Chlorocebus sabaeus XRCC5 – X-ray repair cross-complementing protein 5

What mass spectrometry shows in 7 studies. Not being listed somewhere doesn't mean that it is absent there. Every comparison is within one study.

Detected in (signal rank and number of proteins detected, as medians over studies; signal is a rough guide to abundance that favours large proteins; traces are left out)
Vero E6 cells: rank 72 of 5100 (2 studies, 28 to 120)
Vero E6 cells (Chlorocebus sabaeus with Severe acute respiratory syndrome coronavirus 2): rank 92 of 2900 (6 studies, 34 to 120)
COS-7 cells: rank 410 of 7900 (1 study)